== B2R4C9 (cDNA, FLJ92044, highly similar to Homo sapiens death-associated protein (DAP), mRNA), Homo sapiens ==

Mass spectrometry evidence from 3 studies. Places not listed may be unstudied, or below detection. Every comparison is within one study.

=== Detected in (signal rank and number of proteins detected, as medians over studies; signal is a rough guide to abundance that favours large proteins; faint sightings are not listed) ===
* blood platelets: #1200 of 4100 (1 study)
* T2 cells: #2400 of 4700 (1 study)

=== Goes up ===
* HSV-1 infection 36 h vs 0 h — human gingival fibroblasts cultured in vitro — 1.8-fold (n=3)